## La-related protein 7 homolog (pof8), Schizosaccharomyces pombe

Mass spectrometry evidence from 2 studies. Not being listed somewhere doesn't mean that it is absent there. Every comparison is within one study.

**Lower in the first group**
phosphate-free medium for 12 h vs before starvation, in Schizosaccharomyces pombe whole-cell lysates: 1.3x
phosphate-free medium for 24 h vs before starvation, in Schizosaccharomyces pombe whole-cell lysates: 1.6x

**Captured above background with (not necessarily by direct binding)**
Bin3-Protein A pull-down vs untagged control pull-down, in Protein A pull-downs from Schizosaccharomyces pombe cells: quantified only in Bin3 bait (n=2)